== Arabidopsis thaliana At1g64760 (Glucan endo-1,3-beta-glucosidase 8) [Q6NKW9] ==

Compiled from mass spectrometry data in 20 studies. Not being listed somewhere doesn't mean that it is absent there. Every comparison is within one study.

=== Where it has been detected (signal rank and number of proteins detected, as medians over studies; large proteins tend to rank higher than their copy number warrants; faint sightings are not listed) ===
* whole plant — #2400 of 10000 (1 study)
* cell suspension culture — #1700 of 4800 (1 study)
* leaf epidermis (Arabidopsis thaliana with Fusarium graminearum) — #1900 of 3600 (1 study)
* leaf epidermis — #2200 of 3700 (1 study)
* seedling — #2900 of 5600 (8 studies, middle half 2400 to 3200)
* mature pollen — #2400 of 3700 (1 study)
* shoot — #3700 of 6100 (2 studies, 3100 to 4300)
* root — #3900 of 6400 (2 studies, 3200 to 4600)
* seed — #4900 of 7800 (1 study)

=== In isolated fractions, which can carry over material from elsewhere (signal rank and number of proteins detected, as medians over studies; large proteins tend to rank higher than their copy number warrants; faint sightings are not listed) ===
* cultured cells, clathrin-coated vesicles — #110 of 3400 (1 study)
* root, plasma membrane — #1300 of 4800 (1 study)

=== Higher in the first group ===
* Cvi-0 vs Col-0, imbibed seeds, monosomal fraction [seeds of Arabidopsis thaliana accession Cvi-0 vs seeds of Arabidopsis thaliana accession Col-0]: 2.4x (n=3)
* 24 h white light vs 0 h (etiolated) [whole seedlings of Arabidopsis thaliana Col-0 grown 3 days in the dark]: 1.6x (n=3)
* carbon starvation vs control with carbon [Arabidopsis thaliana Col-0 plants]: 4.1x (n=4)
* nitrogen starvation vs control with nitrogen [Arabidopsis thaliana Col-0 plants]: 1.7x (n=4)
* carbon starvation vs control with carbon, in atg7 knockout [Arabidopsis thaliana plants]: 3.6x (n=4)
* nitrogen starvation vs control with nitrogen, in atg7 knockout [Arabidopsis thaliana plants]: 1.6x (n=4)

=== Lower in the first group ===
* var1-1 mutant vs wild type, under cold stress at 12 °C [whole Arabidopsis thaliana plants]: 2.8x (n=3)